Title: THNSL2 – threonine synthase-like 2 (S. cerevisiae), Equus caballus

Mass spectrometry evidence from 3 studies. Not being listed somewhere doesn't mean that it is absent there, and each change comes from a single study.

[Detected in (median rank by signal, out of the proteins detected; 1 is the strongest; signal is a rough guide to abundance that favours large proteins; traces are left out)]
endometrium	no. 1300 of 2000 (1 study)
left ventricle	no. 2100 of 3600 (2 studies, 1700 to 2500)
right ventricle	no. 2600 of 4600 (1 study)
left atrium	no. 2800 of 4500 (1 study)
right atrium	no. 3000 of 4800 (1 study)